## Small molecules in an ethanol extract of fava beans from a vegetable dish

Fava beans taken from a prepared vegetable dish were extracted in ethanol and analysed by reversed-phase liquid chromatography with tandem mass spectrometry in positive mode. Names were assigned by matching fragment spectra against libraries, giving a short list of compounds.

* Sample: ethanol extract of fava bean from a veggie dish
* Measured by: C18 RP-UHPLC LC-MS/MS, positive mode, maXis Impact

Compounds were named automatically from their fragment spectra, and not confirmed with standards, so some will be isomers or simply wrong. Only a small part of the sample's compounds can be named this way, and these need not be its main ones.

* 12-Hydroxyjasmonic acid
* Epigallocatechin
* Histidine
* Riboflavin
* Tryptophan
* Tyrosine

Epigallocatechin is a flavan-3-ol of the type found in fava bean seed coats, and 12-hydroxyjasmonic acid is a plant hormone metabolite.